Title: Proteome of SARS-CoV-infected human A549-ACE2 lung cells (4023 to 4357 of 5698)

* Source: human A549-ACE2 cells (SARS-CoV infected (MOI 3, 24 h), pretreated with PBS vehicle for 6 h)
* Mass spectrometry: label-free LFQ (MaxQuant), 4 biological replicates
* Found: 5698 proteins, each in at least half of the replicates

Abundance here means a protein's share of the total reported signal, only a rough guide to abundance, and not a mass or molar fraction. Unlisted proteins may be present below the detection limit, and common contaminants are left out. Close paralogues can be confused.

symbol	accession	description	share (ppm)	found_in
TMEM192	Q8IY95	Transmembrane protein 192	23	4/4
TMUB1	Q9BVT8	Transmembrane and ubiquitin-like domain-containing protein 1	23	4/4
LLGL2	Q6P1M3	LLGL scribble cell polarity complex component 2	23	4/4
ZCCHC3	Q9NUD5	Zinc finger CCHC domain-containing protein 3	23	4/4
L3HYPDH	Q96EM0	Trans-3-hydroxy-L-proline dehydratase	23	4/4
TRAFD1	O14545	TRAF-type zinc finger domain-containing protein 1	23	4/4
QSER1	Q2KHR3	Glutamine and serine-rich protein 1	23	4/4
BOD1L1	Q8NFC6	Biorientation of chromosomes in cell division protein 1-like 1	23	4/4
SMARCA2	P51531	SWI/SNF-related matrix-associated actin-dependent regulator of chromatin subfamily A member 2	23	4/4
BCL9L	Q86UU0	B-cell CLL/lymphoma 9-like protein	23	4/4
GATAD2A	Q86YP4	Transcriptional repressor p66-alpha	23	4/4
TBC1D22A	Q8WUA7	TBC1 domain family member 22A	23	4/4
GNB4	Q9HAV0	Guanine nucleotide-binding protein subunit beta-4	23	3/4
UQCC4	Q4G0I0	Ubiquinol-cytochrome c reductase complex assembly factor 4	23	3/4
ACADM	P11310	Medium-chain specific acyl-CoA dehydrogenase, mitochondrial	23	4/4
GOLM2	Q6P4E1	Protein GOLM2	23	4/4
IQSEC2	Q5JU85	IQ motif and SEC7 domain-containing protein 2	23	4/4
ERG28	Q9UKR5	Ergosterol biosynthetic protein 28 homolog	23	4/4
ATRX	P46100	Transcriptional regulator ATRX	23	4/4
AACS	Q86V21	Acetoacetyl-CoA synthetase	23	4/4
SIGMAR1	Q99720	Sigma non-opioid intracellular receptor 1	23	4/4
RBM26	Q5T8P6	RNA-binding protein 26	23	4/4
TMEM167A	Q8TBQ9	Protein kish-A	23	4/4
RIOK2	Q9BVS4	Serine/threonine-protein kinase RIO2	23	4/4
CBLL1	Q75N03	E3 ubiquitin-protein ligase Hakai	23	4/4
APOOL	Q6UXV4	MICOS complex subunit MIC27	23	4/4
NCDN	Q9UBB6	Neurochondrin	23	4/4
RNF14	Q9UBS8	E3 ubiquitin-protein ligase RNF14	23	4/4
BBC3	Q9BXH1	Bcl-2-binding component 3, isoforms 1/2	23	3/4
NUDT15	Q9NV35	Nucleotide triphosphate diphosphatase NUDT15	23	4/4
SPOUT1	Q5T280	28S rRNA (uridine-N(3))-methyltransferase	23	4/4
TOR1A	O14656	Torsin-1A	23	4/4
SLC38A9	Q8NBW4	Neutral amino acid transporter 9	22	3/4
ZDHHC5	Q9C0B5	Palmitoyltransferase ZDHHC5	22	4/4
PPIL4	Q8WUA2	Peptidyl-prolyl cis-trans isomerase-like 4	22	3/4
AKAP9	Q99996	A-kinase anchor protein 9	22	4/4
MAPKAPK3	Q16644	MAP kinase-activated protein kinase 3	22	3/4
SAP130	Q9H0E3	Histone deacetylase complex subunit SAP130	22	4/4
GPR107	Q5VW38	Protein GPR107	22	4/4
SBNO1	A3KN83	Protein strawberry notch homolog 1	22	4/4
EDC3	Q96F86	Enhancer of mRNA-decapping protein 3	22	4/4
PPM1F	P49593	Protein phosphatase 1F	22	4/4
NOL10	Q9BSC4	Nucleolar protein 10	22	4/4
TELO2	Q9Y4R8	Telomere length regulation protein TEL2 homolog	22	4/4
MYO15B	Q96JP2	Unconventional myosin-XVB	22	4/4
CXADR	P78310	Coxsackievirus and adenovirus receptor	22	4/4
CRYZL1	O95825	Quinone oxidoreductase-like protein 1	22	3/4
ELMO2	Q96JJ3	Engulfment and cell motility protein 2	22	4/4
GIT2	Q14161	ARF GTPase-activating protein GIT2	22	4/4
DHPS	P49366	Deoxyhypusine synthase	22	4/4
VIPAS39	Q9H9C1	Spermatogenesis-defective protein 39 homolog	22	4/4
RCC1L	Q96I51	RCC1-like G exchanging factor-like protein	22	4/4
ANGPTL4	Q9BY76	Angiopoietin-related protein 4	22	4/4
RABGGTB	P53611	Geranylgeranyl transferase type-2 subunit beta	22	4/4
RAP2C	Q9Y3L5	Ras-related protein Rap-2c	22	4/4
CIP2A	Q8TCG1	Protein CIP2A	22	4/4
PRKACB	P22694	cAMP-dependent protein kinase catalytic subunit beta	22	4/4
SELENOS	Q9BQE4	Selenoprotein S	22	4/4
GDAP1	Q8TB36	Ganglioside-induced differentiation-associated protein 1	22	4/4
TRIM4	Q9C037	E3 ubiquitin-protein ligase TRIM4	22	4/4
ASCC2	Q9H1I8	Activating signal cointegrator 1 complex subunit 2	22	4/4
EHMT1	Q9H9B1	Histone-lysine N-methyltransferase EHMT1	22	4/4
FNBP1L	Q5T0N5	Formin-binding protein 1-like	22	4/4
SRPRA	P08240	Signal recognition particle receptor subunit alpha	22	4/4
SLC27A4	Q6P1M0	Long-chain fatty acid transport protein 4	22	4/4
CLDN1	O95832	Claudin-1	22	4/4
PI4KA	P42356	Phosphatidylinositol 4-kinase alpha	22	4/4
REXO4	Q9GZR2	RNA exonuclease 4	22	4/4
NEO1	Q92859	Neogenin	22	4/4
ABI2	Q9NYB9	Abl interactor 2	22	4/4
TBC1D4	O60343	TBC1 domain family member 4	22	4/4
TDP2	O95551	Tyrosyl-DNA phosphodiesterase 2	22	4/4
NNT	Q13423	NAD(P) transhydrogenase, mitochondrial	22	4/4
TXNL4A	P83876	Thioredoxin-like protein 4A	22	4/4
GATC	O43716	Glutamyl-tRNA(Gln) amidotransferase subunit C, mitochondrial	22	4/4
IRAK1	P51617	Interleukin-1 receptor-associated kinase 1	22	4/4
LCMT1	Q9UIC8	Leucine carboxyl methyltransferase 1	22	4/4
CSNK1G1	Q9HCP0	Casein kinase I isoform gamma-1	22	4/4
OCLN	Q16625	Occludin	22	4/4
VRK2	Q86Y07	Serine/threonine-protein kinase VRK2	22	4/4
HEATR5B	Q9P2D3	HEAT repeat-containing protein 5B	22	4/4
FMNL2	Q96PY5	Formin-like protein 2	22	4/4
MED14	O60244	Mediator of RNA polymerase II transcription subunit 14	22	4/4
STXBP3	O00186	Syntaxin-binding protein 3	22	4/4
FAM114A2	Q9NRY5	Protein FAM114A2	22	4/4
MMUT	P22033	Methylmalonyl-CoA mutase, mitochondrial	22	4/4
DDX31	Q9H8H2	ATP-dependent DNA helicase DDX31	22	4/4
ZC2HC1A	Q96GY0	Zinc finger C2HC domain-containing protein 1A	22	4/4
GGA3	Q9NZ52	ADP-ribosylation factor-binding protein GGA3	22	4/4
TRAPPC1	Q9Y5R8	Trafficking protein particle complex subunit 1	22	4/4
RELB	Q01201	Transcription factor RelB	22	4/4
CREG1	O75629	Protein CREG1	22	4/4
TIMM17B	O60830	Mitochondrial import inner membrane translocase subunit Tim17-B	22	4/4
NSL1	Q96IY1	Kinetochore-associated protein NSL1 homolog	22	4/4
TSPAN13	O95857	Tetraspanin-13	22	4/4
EXOC3	O60645	Exocyst complex component 3	22	4/4
BRD3	Q15059	Bromodomain-containing protein 3	22	4/4
VCPIP1	Q96JH7	Deubiquitinating protein VCPIP1	22	4/4
TANC1	Q9C0D5	Protein TANC1	22	4/4
SLC39A11	Q8N1S5	Zinc transporter ZIP11	22	2/4
DBR1	Q9UK59	Lariat debranching enzyme	22	4/4
NFAT5	O94916	Nuclear factor of activated T-cells 5	22	4/4
TARS2	Q9BW92	Threonine--tRNA ligase, mitochondrial	22	4/4
HAUS2	Q9NVX0	HAUS augmin-like complex subunit 2	22	4/4
ANKRD11	Q6UB99	Ankyrin repeat domain-containing protein 11	22	3/4
PEDS1	A5PLL7	Plasmanylethanolamine desaturase 1	22	4/4
NSRP1	Q9H0G5	Nuclear speckle splicing regulatory protein 1	22	4/4
WDR89	Q96FK6	WD repeat-containing protein 89	22	4/4
CHAMP1	Q96JM3	Chromosome alignment-maintaining phosphoprotein 1	22	4/4
ARRB2	P32121	Beta-arrestin-2	22	4/4
FN3K	Q9H479	Fructosamine-3-kinase	22	4/4
ADCY9	O60503	Adenylate cyclase type 9	22	2/4
COG2	Q14746	Conserved oligomeric Golgi complex subunit 2	22	4/4
GPD1L	Q8N335	Glycerol-3-phosphate dehydrogenase 1-like protein	22	4/4
DAPK1	P53355	Death-associated protein kinase 1	22	4/4
PHACTR4	Q8IZ21	Phosphatase and actin regulator 4	22	4/4
UBE4A	Q14139	Ubiquitin conjugation factor E4 A	22	4/4
TRUB2	O95900	Pseudouridylate synthase TRUB2, mitochondrial	22	4/4
CRNKL1	Q9BZJ0	Crooked neck-like protein 1	22	4/4
SPC25	Q9HBM1	Kinetochore protein Spc25	22	4/4
MLH1	P40692	DNA mismatch repair protein Mlh1	21	4/4
ICMT	O60725	Protein-S-isoprenylcysteine O-methyltransferase	21	4/4
NBN	O60934	Nibrin	21	4/4
FGD6	Q6ZV73	FYVE, RhoGEF and PH domain-containing protein 6	21	4/4
NFXL1	Q6ZNB6	NF-X1-type zinc finger protein NFXL1	21	4/4
UBE2J1	Q9Y385	Ubiquitin-conjugating enzyme E2 J1	21	4/4
CDC16	Q13042	Cell division cycle protein 16 homolog	21	4/4
TSPAN15	O95858	Tetraspanin-15	21	4/4
PNKD	Q8N490	Probable thioesterase PNKD	21	4/4
PLPP1	O14494	Phospholipid phosphatase 1	21	4/4
RELL1	Q8IUW5	RELT-like protein 1	21	4/4
HMGCL	P35914	Hydroxymethylglutaryl-CoA lyase, mitochondrial	21	4/4
TMBIM6	P55061	Bax inhibitor 1	21	4/4
DPYSL3	Q14195	Dihydropyrimidinase-related protein 3	21	4/4
PKN1	Q16512	Serine/threonine-protein kinase N1	21	4/4
CWC15	Q9P013	Spliceosome-associated protein CWC15 homolog	21	4/4
MTIF2	P46199	Translation initiation factor IF-2, mitochondrial	21	4/4
LIPA	P38571	Lysosomal acid lipase/cholesteryl ester hydrolase	21	3/4
SLC35B2	Q8TB61	Adenosine 3'-phospho 5'-phosphosulfate transporter 1	21	4/4
POP4	O95707	Ribonuclease P protein subunit p29	21	4/4
ARMC10	Q8N2F6	Armadillo repeat-containing protein 10	21	4/4
SAP30BP	Q9UHR5	SAP30-binding protein	21	4/4
TRIM56	Q9BRZ2	E3 ubiquitin-protein ligase TRIM56	21	4/4
RELCH	Q9P260	RAB11-binding protein RELCH	21	4/4
BABAM2	Q9NXR7	BRISC and BRCA1-A complex member 2	21	4/4
DLG5	Q8TDM6	Disks large homolog 5	21	4/4
KIF22	Q14807	Kinesin-like protein KIF22	21	4/4
TRMT11	Q7Z4G4	tRNA (guanine(10)-N(2))-methyltransferase TRMT11	21	4/4
TERF2	Q15554	Telomeric repeat-binding factor 2	21	4/4
COG6	Q9Y2V7	Conserved oligomeric Golgi complex subunit 6	21	4/4
RAB43	Q86YS6	Ras-related protein Rab-43	21	4/4
TBC1D13	Q9NVG8	TBC1 domain family member 13	21	4/4
CDK5RAP3	Q96JB5	CDK5 regulatory subunit-associated protein 3	21	4/4
BAZ2A	Q9UIF9	Bromodomain adjacent to zinc finger domain protein 2A	21	4/4
RGPD3/RGPD4	A6NKT7	RanBP2-like and GRIP domain-containing protein 3	21	3/4
EXOC6B	Q9Y2D4	Exocyst complex component 6B	21	4/4
ARHGAP5	Q13017	Rho GTPase-activating protein 5	21	4/4
WRAP53	Q9BUR4	Telomerase Cajal body protein 1	21	4/4
NCOA3	Q9Y6Q9	Nuclear receptor coactivator 3	21	4/4
HECTD3	Q5T447	E3 ubiquitin-protein ligase HECTD3	21	4/4
POM121C	A8CG34	Nuclear envelope pore membrane protein POM 121C	21	4/4
DDX50	Q9BQ39	ATP-dependent RNA helicase DDX50	21	4/4
MYD88	Q99836	Myeloid differentiation primary response protein MyD88	21	4/4
TBC1D17	Q9HA65	TBC1 domain family member 17	21	4/4
APOO	Q9BUR5	MICOS complex subunit MIC26	21	4/4
INPP5K	Q9BT40	Inositol polyphosphate 5-phosphatase K	21	4/4
TSC22D1	Q15714	TSC22 domain family protein 1	21	4/4
VAV2	P52735	Guanine nucleotide exchange factor VAV2	21	4/4
RWDD1	Q9H446	RWD domain-containing protein 1	21	4/4
TARBP1	Q13395	tRNA (guanosine(18)-2'-O)-methyltransferase TARBP1	21	4/4
XPC	Q01831	DNA repair protein complementing XP-C cells	21	4/4
RALGAPB	Q86X10	Ral GTPase-activating protein subunit beta	21	4/4
FNBP4	Q8N3X1	Formin-binding protein 4	21	4/4
EZH2	Q15910	Histone-lysine N-methyltransferase EZH2	21	4/4
ZHX2	Q9Y6X8	Zinc fingers and homeoboxes protein 2	21	4/4
ZNF330	Q9Y3S2	Zinc finger protein 330	21	4/4
ECT2	Q9H8V3	Protein ECT2	21	4/4
ATG7	O95352	Ubiquitin-like modifier-activating enzyme ATG7	21	4/4
NDC1	Q9BTX1	Nucleoporin NDC1	21	4/4
NSMCE2	Q96MF7	E3 SUMO-protein ligase NSE2	21	4/4
SSNA1	O43805	Microtubule nucleation factor SSNA1	21	4/4
DTX3L	Q8TDB6	E3 ubiquitin-protein ligase DTX3L	21	4/4
GPATCH8	Q9UKJ3	G patch domain-containing protein 8	21	4/4
CAMSAP1	Q5T5Y3	Calmodulin-regulated spectrin-associated protein 1	21	4/4
KCTD5	Q9NXV2	BTB/POZ domain-containing protein KCTD5	21	4/4
MMTAG2	Q9BU76	Multiple myeloma tumor-associated protein 2	21	4/4
ISCU	Q9H1K1	Iron-sulfur cluster assembly enzyme ISCU	21	4/4
AMPD2	Q01433	AMP deaminase 2	21	4/4
MRPL54	Q6P161	Large ribosomal subunit protein mL54	20	4/4
CDCA5	Q96FF9	Sororin	20	3/4
MPHOSPH6	Q99547	M-phase phosphoprotein 6	20	4/4
EPS15	P42566	Epidermal growth factor receptor substrate 15	20	4/4
DCK	P27707	Deoxycytidine kinase	20	4/4
HEATR5A	Q86XA9	HEAT repeat-containing protein 5A	20	4/4
REPIN1	Q9BWE0	DNA-binding protein REPIN1	20	4/4
RNF214	Q8ND24	RING finger protein 214	20	4/4
ANAPC5	Q9UJX4	Anaphase-promoting complex subunit 5	20	4/4
MED12	Q93074	Mediator of RNA polymerase II transcription subunit 12	20	4/4
ARNT	P27540	Aryl hydrocarbon receptor nuclear translocator	20	4/4
STARD3NL	O95772	STARD3 N-terminal-like protein	20	4/4
SRGAP1	Q7Z6B7	SLIT-ROBO Rho GTPase-activating protein 1	20	4/4
JUND	P17535	Transcription factor JunD	20	4/4
FOCAD	Q5VW36	Focadhesin	20	4/4
TPRKB	Q9Y3C4	EKC/KEOPS complex subunit TPRKB	20	4/4
GALNT10	Q86SR1	Polypeptide N-acetylgalactosaminyltransferase 10	20	4/4
SNX15	Q9NRS6	Sorting nexin-15	20	4/4
RPP25L	Q8N5L8	Ribonuclease P protein subunit p25-like protein	20	4/4
CCNL1	Q9UK58	Cyclin-L1	20	4/4
FAF1	Q9UNN5	FAS-associated factor 1	20	4/4
ATP6V0A2	Q9Y487	V-type proton ATPase 116 kDa subunit a 2	20	4/4
EHBP1L1	Q8N3D4	EH domain-binding protein 1-like protein 1	20	4/4
IMP3	Q9NV31	U3 small nucleolar ribonucleoprotein protein IMP3	20	4/4
ISYNA1	Q9NPH2	Inositol-3-phosphate synthase 1	20	4/4
RABAC1	Q9UI14	Prenylated Rab acceptor protein 1	20	3/4
WFS1	O76024	Wolframin	20	4/4
SIRT5	Q9NXA8	NAD-dependent protein deacylase sirtuin-5, mitochondrial	20	4/4
USP36	Q9P275	Ubiquitin carboxyl-terminal hydrolase 36	20	4/4
PEX5	P50542	Peroxisomal targeting signal 1 receptor	20	4/4
CDK5	Q00535	Cyclin-dependent kinase 5	20	4/4
SLC19A3	Q9BZV2	Thiamine transporter 2	20	4/4
FAM83G	A6ND36	Protein FAM83G	20	4/4
SMARCAD1	Q9H4L7	SWI/SNF-related matrix-associated actin-dependent regulator of chromatin subfamily A containing DEAD/H box 1	20	4/4
MOCS2	O96007	Molybdopterin synthase catalytic subunit	20	4/4
MED27	Q6P2C8	Mediator of RNA polymerase II transcription subunit 27	20	4/4
QTRT1	Q9BXR0	Queuine tRNA-ribosyltransferase catalytic subunit 1	20	4/4
CAMK2G	Q13555	Calcium/calmodulin-dependent protein kinase type II subunit gamma	20	4/4
SAP30	O75446	Histone deacetylase complex subunit SAP30	20	4/4
EIF2D	P41214	Eukaryotic translation initiation factor 2D	20	4/4
C11orf68	Q9H3H3	UPF0696 protein C11orf68	20	4/4
PPIP5K2	O43314	Inositol hexakisphosphate and diphosphoinositol-pentakisphosphate kinase 2	20	4/4
PHRF1	Q9P1Y6	PHD and RING finger domain-containing protein 1	20	4/4
ALDH6A1	Q02252	Methylmalonate-semialdehyde/malonate-semialdehyde dehydrogenase [acylating], mitochondrial	20	4/4
SMIM13	P0DJ93	Small integral membrane protein 13	20	4/4
EPDR1	Q9UM22	Mammalian ependymin-related protein 1	20	4/4
ANAPC2	Q9UJX6	Anaphase-promoting complex subunit 2	20	4/4
ZNF609	O15014	Zinc finger protein 609	20	4/4
GRAMD1B	Q3KR37	Protein Aster-B	20	4/4
RUSF1	Q96GQ5	RUS family member 1	20	4/4
ZNF622	Q969S3	Cytoplasmic 60S subunit biogenesis factor ZNF622	20	4/4
GADD45GIP1	Q8TAE8	Large ribosomal subunit protein mL64	20	4/4
NELFE	P18615	Negative elongation factor E	20	4/4
PPP1R11	O60927	E3 ubiquitin-protein ligase PPP1R11	20	4/4
EMC4	Q5J8M3	ER membrane protein complex subunit 4	20	4/4
TRIM5	Q9C035	Tripartite motif-containing protein 5	20	4/4
NFYA	P23511	Nuclear transcription factor Y subunit alpha	20	4/4
NCOA7	Q8NI08	Nuclear receptor coactivator 7	20	4/4
LARS2	Q15031	Leucine--tRNA ligase, mitochondrial	20	4/4
MYRF	Q9Y2G1	Myelin regulatory factor	20	4/4
SYNRG	Q9UMZ2	Synergin gamma	20	4/4
COG5	Q9UP83	Conserved oligomeric Golgi complex subunit 5	20	4/4
AIDA	Q96BJ3	Axin interactor, dorsalization-associated protein	20	4/4
PPP2R1B	P30154	Serine/threonine-protein phosphatase 2A 65 kDa regulatory subunit A beta isoform	20	4/4
SHCBP1	Q8NEM2	SHC SH2 domain-binding protein 1	20	4/4
MFN2	O95140	Mitofusin-2	20	4/4
DDAH1	O94760	N(G),N(G)-dimethylarginine dimethylaminohydrolase 1	20	4/4
SETDB1	Q15047	Histone-lysine N-methyltransferase SETDB1	20	4/4
SGTB	Q96EQ0	Small glutamine-rich tetratricopeptide repeat-containing protein beta	20	4/4
RIOK3	O14730	Serine/threonine-protein kinase RIO3	20	4/4
INTS11	Q5TA45	Integrator complex subunit 11	20	4/4
MPDZ	O75970	Multiple PDZ domain protein	20	4/4
COMMD6	Q7Z4G1	COMM domain-containing protein 6	20	4/4
TTK	P33981	Dual specificity protein kinase TTK	20	4/4
MIB1	Q86YT6	E3 ubiquitin-protein ligase MIB1	20	4/4
CDC42SE2	Q9NRR3	CDC42 small effector protein 2	20	4/4
THSD4	Q6ZMP0	Thrombospondin type-1 domain-containing protein 4	20	4/4
CDC37L1	Q7L3B6	Hsp90 co-chaperone Cdc37-like 1	20	4/4
TLK2	Q86UE8	Serine/threonine-protein kinase tousled-like 2	20	4/4
NOMO1	Q15155	BOS complex subunit NOMO1	20	4/4
FRG1	Q14331	Protein FRG1	20	4/4
SLC38A10	Q9HBR0	Solute carrier family 38 member 10	20	4/4
SYNPO2	Q9UMS6	Synaptopodin-2	20	3/4
GGA1	Q9UJY5	ADP-ribosylation factor-binding protein GGA1	20	4/4
LRRC8A	Q8IWT6	Volume-regulated anion channel subunit LRRC8A	20	4/4
RFX1	P22670	MHC class II regulatory factor RFX1	20	4/4
GTF2A1	P52655	Transcription initiation factor IIA subunit 1	20	2/4
CASC3	O15234	Protein CASC3	20	4/4
TIMM23/TIMM23B	O14925	Mitochondrial import inner membrane translocase subunit Tim23	19	4/4
EEFSEC	P57772	Selenocysteine-specific elongation factor	19	4/4
FXYD2	P54710	Sodium/potassium-transporting ATPase subunit gamma	19	4/4
VPS26B	Q4G0F5	Vacuolar protein sorting-associated protein 26B	19	4/4
PRAG1	Q86YV5	Inactive tyrosine-protein kinase PRAG1	19	4/4
RBM19	Q9Y4C8	Probable RNA-binding protein 19	19	4/4
NFX1	Q12986	Transcriptional repressor NF-X1	19	4/4
THG1L	Q9NWX6	Probable tRNA(His) guanylyltransferase	19	4/4
ITFG1	Q8TB96	T-cell immunomodulatory protein	19	4/4
FAM118B	Q9BPY3	Protein FAM118B	19	4/4
TAF6L	Q9Y6J9	TAF6-like RNA polymerase II p300/CBP-associated factor-associated factor 65 kDa subunit 6L	19	4/4
NT5DC3	Q86UY8	5'-nucleotidase domain-containing protein 3	19	4/4
B4GALT5	O43286	Beta-1,4-galactosyltransferase 5	19	4/4
ERAP1	Q9NZ08	Endoplasmic reticulum aminopeptidase 1	19	4/4
VEZT	Q9HBM0	Vezatin	19	4/4
ANKRD16	Q6P6B7	Ankyrin repeat domain-containing protein 16	19	4/4
TTC19	Q6DKK2	Tetratricopeptide repeat protein 19, mitochondrial	19	4/4
CYBC1	Q9BQA9	Cytochrome b-245 chaperone 1	19	4/4
NCKIPSD	Q9NZQ3	NCK-interacting protein with SH3 domain	19	4/4
HACL1	Q9UJ83	2-hydroxyacyl-CoA lyase 1	19	3/4
AURKA	O14965	Aurora kinase A	19	4/4
PAXIP1	Q6ZW49	PAX-interacting protein 1	19	4/4
PLCG1	P19174	1-phosphatidylinositol 4,5-bisphosphate phosphodiesterase gamma-1	19	4/4
IFT74	Q96LB3	Intraflagellar transport protein 74 homolog	19	4/4
TGFBR1	P36897	TGF-beta receptor type-1	19	4/4
CASTOR2	A6NHX0	Cytosolic arginine sensor for mTORC1 subunit 2	19	4/4
ATG4B	Q9Y4P1	Cysteine protease ATG4B	19	4/4
CYP20A1	Q6UW02	Cytochrome P450 20A1	19	4/4
SDE2	Q6IQ49	Splicing regulator SDE2	19	4/4
NOTCH2	Q04721	Neurogenic locus notch homolog protein 2	19	4/4
FOXRED1	Q96CU9	FAD-dependent oxidoreductase domain-containing protein 1	19	4/4
TEFM	Q96QE5	Transcription elongation factor, mitochondrial	19	4/4
AFG2A	Q8NB90	ATPase family gene 2 protein homolog A	19	4/4
RAP2B	P61225	Ras-related protein Rap-2b	19	4/4
COX7A2L	O14548	Cytochrome c oxidase subunit 7A2-like, mitochondrial	19	4/4
DCAF7	P61962	DDB1- and CUL4-associated factor 7	19	4/4
ISG15	P05161	Ubiquitin-like protein ISG15	19	3/4
NRBF2	Q96F24	Nuclear receptor-binding factor 2	19	4/4
HGFAC	Q04756	Hepatocyte growth factor activator serine protease	19	4/4
RPAIN	Q86UA6	RPA-interacting protein	19	4/4
VLDLR	P98155	Very low-density lipoprotein receptor	19	4/4
BAG1	Q99933	BAG family molecular chaperone regulator 1	19	4/4
KIRREL1	Q96J84	Kin of IRRE-like protein 1	19	4/4
G6PC3	Q9BUM1	Glucose-6-phosphatase 3	19	2/4
CCDC88A	Q3V6T2	Girdin	19	4/4
RCCD1	A6NED2	RCC1 domain-containing protein 1	19	4/4
ZNRF2	Q8NHG8	E3 ubiquitin-protein ligase ZNRF2	19	4/4
TMEM87A	Q8NBN3	Transmembrane protein 87A	19	4/4
PTDSS1	P48651	Phosphatidylserine synthase 1	19	4/4
TSPAN4	O14817	Tetraspanin-4	19	2/4
MED28	Q9H204	Mediator of RNA polymerase II transcription subunit 28	19	4/4
FUT8	Q9BYC5	Alpha-(1,6)-fucosyltransferase	19	4/4
DCDC2	Q9UHG0	Doublecortin domain-containing protein 2	19	4/4
MRPL21	Q7Z2W9	Large ribosomal subunit protein bL21m	19	4/4
XPO6	Q96QU8	Exportin-6	19	4/4
R3HDM1	Q15032	R3H domain-containing protein 1	19	4/4
BORCS6	Q96GS4	BLOC-1-related complex subunit 6	19	4/4
FAM20B	O75063	Glycosaminoglycan xylosylkinase	19	4/4
FNTB	P49356	Protein farnesyltransferase subunit beta	19	4/4